## Dnal4 Dynein light chain, Rattus norvegicus

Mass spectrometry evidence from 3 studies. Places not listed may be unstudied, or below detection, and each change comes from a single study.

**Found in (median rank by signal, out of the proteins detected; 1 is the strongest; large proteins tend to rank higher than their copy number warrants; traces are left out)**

• INS-1E cells  rank 4700 of 10000 (1 study)
• hippocampus  rank 5600 of 8900 (2 studies, 4400 to 6800)

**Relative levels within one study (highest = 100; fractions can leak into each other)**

• fractions of INS-1E cells: cytoplasm 100, whole 40, nucleus 23, membranes 5

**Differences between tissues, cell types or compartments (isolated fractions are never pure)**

• cytoplasm vs total lysate, in Rattus norvegicus INS-1E cells: 1.9× higher (n=3)
• membrane fraction vs total lysate, in Rattus norvegicus INS-1E cells: 10× lower (n=3)
• nucleus vs total lysate, in Rattus norvegicus INS-1E cells: 1.8× lower (n=3)